**Felis catus EIF3D – Eukaryotic translation initiation factor 3 subunit D**

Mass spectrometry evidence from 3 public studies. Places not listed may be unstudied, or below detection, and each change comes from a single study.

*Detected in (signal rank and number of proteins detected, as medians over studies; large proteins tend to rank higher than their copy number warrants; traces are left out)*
connective tissue | rank 1100 of 1800 (1 study)
oocytes | rank 1600 of 3200 (1 study)
skeletal muscle | rank 1300 of 2100 (1 study)
renal medulla | rank 1500 of 2400 (1 study)
renal cortex | rank 1700 of 2600 (1 study)